## Pseudomonas aeruginosa PA3628 (S-formylglutathione hydrolase)

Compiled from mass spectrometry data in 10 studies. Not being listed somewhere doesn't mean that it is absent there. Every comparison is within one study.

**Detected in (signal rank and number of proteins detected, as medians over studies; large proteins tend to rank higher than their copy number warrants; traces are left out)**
* cultured cells	rank 1300 of 2800 (9 studies, middle half 560 to 1600)
* cultured cells (Pseudomonas aeruginosa with Pseudomonas phage phiKZ)	rank 1600 of 3000 (2 studies, 1500 to 1700)

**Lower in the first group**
* Pseudomonas aeruginosa clinical isolate LESB58 grown in cation-adjusted Mueller-Hinton broth | carbenicillin (4 h) vs untreated 4 h control | 4.3x (n=4)

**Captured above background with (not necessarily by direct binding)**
* streptavidin enrichments of D3 probe-labelled proteins from Pseudomonas aeruginosa PAO1 cells | 10 µM D3 probe enrichment vs DMSO | 3.2x (n=4)